Chlamydomonas reinhardtii Uncharacterized protein (CHLRE_13g564400v5)

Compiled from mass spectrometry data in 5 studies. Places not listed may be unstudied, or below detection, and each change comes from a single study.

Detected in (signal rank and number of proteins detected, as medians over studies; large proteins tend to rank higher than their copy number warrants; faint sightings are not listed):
• cultured cells  #2500 of 7100 (3 studies, 1900 to 2700)

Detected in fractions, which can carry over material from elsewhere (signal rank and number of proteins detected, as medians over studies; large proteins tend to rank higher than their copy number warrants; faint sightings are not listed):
• cilia  #120 of 1100 (1 study)
• cultured cells, cilia  #150 of 820 (1 study)